ANKHD1 (Ankyrin repeat and KH domain-containing protein 1), Homo sapiens (entries 1 to 216 of 650)

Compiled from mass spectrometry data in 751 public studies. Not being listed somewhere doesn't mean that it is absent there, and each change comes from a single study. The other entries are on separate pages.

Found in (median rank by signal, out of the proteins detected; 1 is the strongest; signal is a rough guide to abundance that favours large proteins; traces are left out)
  RC-K8 cells [no. 290 of 7800 (1 study)]
  SCaBER cells [no. 470 of 5400 (1 study)]
  KBM-7 cells [no. 580 of 7500 (1 study)]
  Hs 578T cells [no. 530 of 5500 (1 study)]
  OCI-Ly1 cells [no. 710 of 7900 (1 study)]
  urothelial cells (Homo sapiens with BK polyomavirus) [no. 760 of 7500 (1 study)]
  urothelial cells [no. 770 of 7500 (1 study)]
  MEL202 R625G-DEG cells [no. 800 of 7900 (1 study)]
  GSC456 glioblastoma stem cells [no. 760 of 7000 (1 study)]
  HaCaT cells (Homo sapiens with Human alphaherpesvirus 1) [no. 720 of 5800 (1 study)]
  A549-hACE2 cells [no. 780 of 6700 (1 study)]
  D283 Med cells [no. 940 of 9600 (1 study)]
  A549-hACE2 cells (Homo sapiens with Severe acute respiratory syndrome coronavirus 2) [no. 800 of 6700 (1 study)]
  NCI-H929 cells [no. 920 of 8500 (1 study)]
  LS1034 cells [no. 890 of 7900 (1 study)]
  MDA-MB-231-LM2 cells [no. 800 of 5600 (1 study)]
  BT-549 cells [no. 950 of 7000 (3 studies, 770 to 1700)]
  tumor [no. 910 of 6200 (1 study)]
  SCC13 cells [no. 780 of 4400 (1 study)]
  renal proximal tubular epithelial cells (Homo sapiens with BK polyomavirus) [no. 1100 of 7500 (1 study)]
  KM12L4a cells [no. 930 of 5600 (1 study)]
  renal proximal tubular epithelial cells [no. 1100 of 7500 (1 study)]
  K029A cells [no. 1000 of 6600 (1 study)]
  SK-BR-3 cells [no. 970 of 5700 (2 studies, 750 to 1200)]
  1321N1 cells [no. 1300 of 11000 (1 study)]
  fibroblasts (Homo sapiens with human cytomegalovirus) [no. 1100 of 6600 (1 study)]
  trophoblast stem cells [no. 870 of 4400 (1 study)]
  TIG-3 cells [no. 1100 of 6700 (1 study)]
  Panc 10.05 cells [no. 1000 of 5500 (1 study)]
  HFFF-TERT fibroblasts (Homo sapiens with Human betaherpesvirus 5) [no. 1200 of 7000 (2 studies, 1000 to 1300)]
  GP2d cells [no. 1100 of 6200 (1 study)]
  HPAC cells [no. 1100 of 6100 (1 study)]
  TEX cells [no. 1200 of 6800 (1 study)]
  fibroblasts (Homo sapiens with Murine respirovirus) [no. 1200 of 7300 (1 study)]
  HCCLM3 cells [no. 1100 of 5800 (1 study)]
  MCF7-TR cells [no. 840 of 3100 (1 study)]
  LM2 cells [no. 1300 of 7400 (1 study)]
  COR-L24 cells [no. 1400 of 8500 (1 study)]
  THP-1 macrophages (Homo sapiens with Vaccinia virus) [no. 1300 of 7200 (1 study)]
  embryoid bodies [no. 1300 of 7200 (1 study)]
  kidney tubular epithelial cells [no. 1500 of 9200 (1 study)]
  fibroblasts (Homo sapiens with Human betaherpesvirus 5) [no. 1300 of 6900 (1 study)]
  cultured breast cell line [no. 1300 of 6900 (1 study)]
  SKOV3-IP1 cells [no. 1300 of 6300 (1 study)]
  Flp-In T-REx 293 cells [no. 1500 of 8300 (1 study)]
  MOLT-4 cells [no. 1200 of 5600 (2 studies, 400 to 2000)]
  A-498 cells [no. 1400 of 7400 (1 study)]
  gingival fibroblasts (Homo sapiens with Human alphaherpesvirus 1) [no. 1200 of 5200 (1 study)]
  LS180 cells [no. 1700 of 11000 (1 study)]
  H460 cells [no. 1400 of 6500 (1 study)]
  MDA-MB-468 cells [no. 1300 of 6200 (4 studies, 660 to 2900)]
  BT-20 cells [no. 1500 of 8100 (1 study)]
  HCT-15 cells [no. 1400 of 5900 (2 studies, 1200 to 1500)]
  Mast97 cells [no. 1700 of 8700 (1 study)]
  umbilical vein endothelial cells [no. 1400 of 5900 (2 studies, 480 to 2400)]
  cholangiocytes [no. 1600 of 7500 (1 study)]
  cancer cell lines [no. 1600 of 6900 (2 studies, 760 to 2400)]
  testis [no. 1400 of 5700 (1 study)]
  HaCaT cells [no. 1700 of 8400 (3 studies, 770 to 3100)]
  A549 cells (Homo sapiens with Severe acute respiratory syndrome coronavirus 2) [no. 1500 of 6000 (2 studies)]
  GAMG cells [no. 1600 of 7000 (2 studies, 1500 to 1700)]
  UM-UC-3 cells [no. 1200 of 4100 (2 studies, 1100 to 1400)]
  choroid plexus organoids [no. 1500 of 6300 (1 study)]
  bone marrow plasma cells [no. 1500 of 5900 (1 study)]
  MAST109 cells [no. 1800 of 8700 (1 study)]
  KCNR cells [no. 1800 of 8700 (1 study)]
  PLB-985 cells [no. 1500 of 5900 (1 study)]
  ARPE-19 cells [no. 1600 of 6600 (2 studies, 1500 to 1700)]
  CD34+ hematopoietic stem/progenitor cells [no. 1600 of 7000 (1 study)]
  fibroblasts [no. 1700 of 7300 (3 studies, 1200 to 5200)]
  SW1990 cells [no. 1700 of 7000 (1 study)]
  pancreatic cancer cells [no. 1600 of 6300 (3 studies, 1600 to 2100)]
  MCF7 and T47D cells [no. 1700 of 7400 (1 study)]
  SU.86.86 cells [no. 1800 of 7900 (1 study)]
  THP-1 cells (Homo sapiens with Semliki Forest virus) [no. 1500 of 4900 (1 study)]
  neural stem cells [no. 1900 of 8400 (2 studies, 1800 to 2100)]
  PSN1 cells [no. 2000 of 8900 (1 study)]
  T47D cells [no. 1600 of 5600 (5 studies, 570 to 2000)]
  TT cells [no. 1900 of 8100 (1 study)]
  HFFF-TERT fibroblasts (Homo sapiens with human cytomegalovirus) [no. 1600 of 5800 (1 study)]
  prostate cancer cells [no. 1600 of 5800 (2 studies, 780 to 2500)]
  epidermis of skin equivalent [no. 1300 of 3700 (1 study)]
  SNU-423 cells [no. 1700 of 6600 (1 study)]
  KYSE-270 cells [no. 2000 of 8300 (1 study)]
  Kasumi-1 cells [no. 1500 of 5000 (2 studies, 1000 to 2100)]
  OECM-1 cells [no. 1800 of 6700 (1 study)]
  SW620 cells [no. 1800 of 6800 (3 studies, 1800 to 4200)]
  JJN-3 cells [no. 2000 of 8400 (1 study)]
  NCM460 cells [no. 820 of 1300 (1 study)]
  neural progenitor cells [no. 1900 of 7300 (3 studies, 1100 to 3400)]
  SW480 and SW620 cells [no. 1300 of 3700 (1 study)]
  iPSC-derived neurons [no. 1800 of 6300 (2 studies, 1300 to 2200)]
  SIG-M5 cells [no. 1700 of 5800 (1 study)]
  OCI-AML2 cells [no. 1600 of 5200 (2 studies, 1400 to 1900)]
  92-1 cells [no. 1200 of 2900 (1 study)]
  CHME3 cells [no. 1400 of 3800 (1 study)]
  UPMM3 cells [no. 1300 of 3200 (1 study)]
  skeletal muscle fibers [no. 1300 of 3200 (1 study)]
  Ewing sarcoma cells [no. 1900 of 7300 (1 study)]
  SW1463 cells [no. 2100 of 8600 (1 study)]
  LX-2 cells [no. 2000 of 7300 (2 studies, 1900 to 2000)]
  Patu-T cells [no. 1200 of 2800 (1 study)]
  SK-MEL-28 cells [no. 2400 of 11000 (1 study)]
  Calu-3 cells (Homo sapiens with Severe acute respiratory syndrome coronavirus 2) [no. 2000 of 7400 (4 studies, 750 to 3200)]
  RS4;11 cells [no. 1800 of 5800 (1 study)]
  MCF10A cells [no. 1800 of 6000 (8 studies, middle half 990 to 2900)]
  MIA PaCa-2 cells [no. 1700 of 5600 (10 studies, middle half 1300 to 2200)]
  pancreatic neuroendocrine neoplasm [no. 1900 of 7000 (1 study)]
  AsPC-1 cells [no. 1700 of 5300 (2 studies, 1100 to 2300)]
  UPMD2 cells [no. 1300 of 3200 (1 study)]
  UT-7 cells [no. 1800 of 5900 (1 study)]
  Mono-Mac-6 cells [no. 1800 of 6000 (1 study)]
  SEM cells [no. 2100 of 8100 (1 study)]
  intestinal epithelial cell monolayers [no. 1700 of 5500 (1 study)]
  A673 cells [no. 1800 of 5900 (2 studies)]
  SNU-C5 cells (Homo sapiens with Escherichia coli) [no. 2300 of 9100 (1 study)]
  PNT1A cells [no. 1700 of 5300 (1 study)]
  EA.hy926 cells [no. 2100 of 7900 (2 studies, 2000 to 2200)]
  SD-1 cells [no. 1800 of 5700 (1 study)]
  foreskin fibroblasts [no. 2000 of 7200 (1 study)]
  EOL-1 cells [no. 1800 of 5900 (1 study)]
  T24 cells [no. 2100 of 7700 (2 studies, 1600 to 2600)]
  JeKo-1 cells [no. 1800 of 5500 (1 study)]
  KM12C cells [no. 2000 of 6800 (1 study)]
  KM12SM cells [no. 2000 of 6700 (1 study)]
  HBEC3-KT cells [no. 1700 of 4600 (1 study)]
  organotypic epidermis [no. 2000 of 6700 (1 study)]
  OCI-AML5 cells [no. 1900 of 5900 (1 study)]
  A2780 cells [no. 2100 of 7600 (2 studies, 1900 to 2400)]
  A549 cells [no. 2000 of 6900 (21 studies, middle half 1500 to 2200)]
  NCI-H23 cells [no. 1800 of 5400 (2 studies, 1100 to 2500)]
  HFFF-TERT fibroblasts [no. 2000 of 6900 (2 studies, 1100 to 3000)]
  HT-1080 cells [no. 2200 of 8200 (3 studies, 1600 to 3300)]
  SNU-C5 cells [no. 2200 of 8000 (1 study)]
  Hep3B2.1-7 cells [no. 2000 of 6600 (1 study)]
  Jurkat cells [no. 2000 of 6500 (13 studies, middle half 1700 to 3200)]
  intestinal organoid monolayers (Homo sapiens with microbial community) [no. 2000 of 6300 (1 study)]
  A549 cells (Homo sapiens with Influenza B virus) [no. 1800 of 5300 (1 study)]
  K562 cells [no. 2000 of 6200 (18 studies, middle half 1400 to 2900)]
  HFFF2 cells (Homo sapiens with Human betaherpesvirus 5) [no. 2100 of 6800 (1 study)]
  HFFF-TERT fibroblasts (Homo sapiens with Vaccinia virus) [no. 2100 of 6900 (2 studies, 1200 to 3100)]
  Huh1 cells [no. 1900 of 5900 (2 studies, 1100 to 2800)]
  MM6 cells [no. 2000 of 5900 (1 study)]
  T-ALL cells [no. 2200 of 7500 (1 study)]
  BJ-5ta cells [no. 2100 of 6400 (1 study)]
  cultured cancer cells [no. 2400 of 8300 (1 study)]
  C-28/I2 cells [no. 1600 of 3800 (1 study)]
  dermal microvascular endothelial cells [no. 2100 of 6700 (2 studies, 2000 to 2300)]
  HEK293T cells [no. 2000 of 5700 (37 studies, middle half 1500 to 2900)]
  colon organoids [no. 1900 of 5400 (2 studies, 1400 to 2500)]
  Ishikawa cells [no. 1900 of 5400 (2 studies, 840 to 3000)]
  Caco-2 cells [no. 1900 of 5200 (5 studies, 1000 to 3000)]
  HEK293 cells [no. 2100 of 6500 (38 studies, middle half 1600 to 3000)]
  BT-474 cells [no. 2000 of 5800 (4 studies, 740 to 3100)]
  MV4-11 cells [no. 2200 of 6700 (5 studies, 2000 to 3900)]
  Merkel cell carcinoma xenograft tumor (Homo sapiens with Mus musculus) [no. 2700 of 11000 (1 study)]
  MFM223 and MDA-MB-231 cells [no. 2200 of 6900 (1 study)]
  PL-21 cells [no. 2000 of 5700 (1 study)]
  brain microvascular endothelial cells [no. 1900 of 5300 (3 studies, 1700 to 3100)]
  LNCaP AI cells [no. 2200 of 6700 (1 study)]
  22Rv1 cells [no. 1900 of 5100 (8 studies, middle half 1700 to 2200)]
  pericytes (Homo sapiens with Severe acute respiratory syndrome coronavirus 2) [no. 2200 of 6500 (1 study)]
  pericytes (Homo sapiens with Human immunodeficiency virus 1 with Severe acute respiratory syndrome coronavirus 2) [no. 2200 of 6500 (1 study)]
  A549 cells (Homo sapiens with Influenza A virus) [no. 2200 of 7100 (4 studies, 1800 to 2900)]
  SUM159PT cells [no. 2000 of 5600 (5 studies, 860 to 3300)]
  H1299 cells [no. 2300 of 7300 (3 studies, 2000 to 3000)]
  HUVEC-CS cells [no. 2100 of 5900 (1 study)]
  HEL92.1.7 cells [no. 2000 of 5800 (1 study)]
  SKM-1 cells [no. 2100 of 6000 (1 study)]
  H1792 cells [no. 1500 of 2900 (1 study)]
  UPMM2 cells [no. 1500 of 3000 (1 study)]
  WaGa cells (Homo sapiens with Merkel cell polyomavirus) [no. 1700 of 4200 (1 study)]
  NT2-D1 cells [no. 1900 of 4800 (1 study)]
  RKO cells [no. 2200 of 6500 (6 studies, 650 to 3100)]
  ML-2 cells [no. 2100 of 5800 (1 study)]
  bone marrow mesenchymal stem cells [no. 1800 of 4400 (2 studies, 1200 to 2400)]
  ME-1 cells [no. 2100 of 5800 (1 study)]
  SiHa cells (Homo sapiens with Human papillomavirus type 16) [no. 1700 of 3900 (1 study)]
  hTERT RPE-1 cells [no. 2400 of 7800 (2 studies, 1400 to 3500)]
  HPB-ALL cells [no. 1600 of 3200 (1 study)]
  HL-60 cells [no. 2100 of 5700 (3 studies, 750 to 2200)]
  MEG-01 cells [no. 2400 of 7300 (2 studies, 1300 to 3500)]
  SET-2 cells [no. 2100 of 5900 (1 study)]
  MCF-7 cells [no. 2100 of 5600 (24 studies, middle half 1200 to 2800)]
  A431/CCKBR cells [no. 1700 of 3500 (1 study)]
  bladder cancer cell lines [no. 2000 of 4900 (1 study)]
  osteosarcoma cells [no. 2400 of 7100 (1 study)]
  A549-ACE2 cells [no. 2100 of 5700 (3 studies, 1500 to 2600)]
  T2 cells [no. 1900 of 4700 (1 study)]
  giant cell tumor of bone cells [no. 2400 of 7000 (1 study)]
  pericytes [no. 2300 of 6500 (1 study)]
  luminal progenitor cells [no. 2200 of 5800 (1 study)]
  OVCAR-8 cells [no. 2200 of 6300 (2 studies, 1800 to 2700)]
  SW480 cells [no. 2400 of 6900 (7 studies, 1500 to 3800)]
  trophectoderm-like cells [no. 2600 of 8600 (1 study)]
  RPMI-8226 cells [no. 2200 of 6200 (2 studies, 1600 to 2900)]
  SCC61 cells [no. 1600 of 3300 (1 study)]
  heart left ventricle [no. 2100 of 5300 (2 studies, 600 to 3600)]
  endometrium [no. 1800 of 4000 (1 study)]
  LNCaP cells [no. 2300 of 6300 (5 studies, 1100 to 3500)]
  MNT-1 cells [no. 2200 of 5800 (2 studies, 1600 to 2800)]
  mammary xenograft tumor (Homo sapiens with Mus musculus) [no. 2600 of 8100 (1 study)]
  mesenchymal stem cells [no. 2400 of 6900 (2 studies, 1700 to 3100)]
  HCT116 cells [no. 2200 of 5800 (27 studies, middle half 1800 to 2800)]
  Purkinje cells [no. 1700 of 3400 (1 study)]
  SK-OV-3 cells [no. 1900 of 4400 (4 studies, 1400 to 3400)]
  U937 cells [no. 2100 of 5400 (6 studies, 1300 to 2500)]
  SK-N-BE(2) cells (Homo sapiens with Human alphaherpesvirus 3) [no. 2200 of 5600 (1 study)]
  CHP-212 cells [no. 1300 of 1900 (1 study)]
  sperm [no. 2100 of 5000 (1 study)]
  hematopoietic stem cells [no. 1700 of 3500 (1 study)]
  ovarian tumor [no. 2700 of 8100 (2 studies, 2400 to 2900)]
  mammary epithelial and breast cancer cell lines [no. 1900 of 4300 (1 study)]
  MOLM-13 cells [no. 2600 of 7600 (2 studies, 2200 to 3000)]
  293T cells (Homo sapiens with Severe acute respiratory syndrome coronavirus 2) [no. 2600 of 7600 (1 study)]
  QBI-293 cells [no. 2500 of 7000 (1 study)]